== Sus scrofa XP_020923476.1 eukaryotic translation initiation factor 5A-1 isoform X2 ==

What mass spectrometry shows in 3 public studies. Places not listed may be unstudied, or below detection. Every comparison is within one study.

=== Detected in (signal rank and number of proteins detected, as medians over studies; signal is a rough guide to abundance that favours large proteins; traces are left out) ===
muscle satellite cells | no. 26 of 2700 (1 study)
triceps brachii muscle | no. 110 of 950 (1 study)
biceps femoris muscle | no. 120 of 910 (1 study)
skeletal muscle | no. 190 of 1800 (2 studies, 130 to 260)
skeletal muscle (thigh) | no. 200 of 1700 (1 study)
skeletal muscle (upper arm) | no. 200 of 1600 (1 study)
heart | no. 400 of 1300 (2 studies, 390 to 410)